# Metabolites identified in fresh cherry tomato fruit from farmers' markets

Cherry tomatoes (Solanum lycopersicum) bought fresh at farmers' markets were extracted whole in ethanol. The extracts were profiled by reverse-phase LC-MS/MS with positive electrospray ionisation. Compounds were identified by library matching of fragment spectra, which captures only a small part of the fruit's chemistry.

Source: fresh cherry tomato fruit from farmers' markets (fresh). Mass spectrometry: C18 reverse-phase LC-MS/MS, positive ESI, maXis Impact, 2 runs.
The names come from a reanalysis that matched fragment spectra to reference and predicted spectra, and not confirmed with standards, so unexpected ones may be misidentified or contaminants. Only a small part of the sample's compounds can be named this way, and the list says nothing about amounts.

| metabolite | runs identified in |
| --- | --- |
| Feruloylputrescine | 2/2 |
| Tryptophan | 2/2 |
| Tyrosine | 2/2 |
| Feruloyltyramine | 1/2 |
| Guanine | 1/2 |

Besides tryptophan, tyrosine and guanine, the list includes feruloylputrescine and feruloyltyramine, phenolic amides formed by linking ferulic acid to an amine. These conjugates are known constituents of tomato.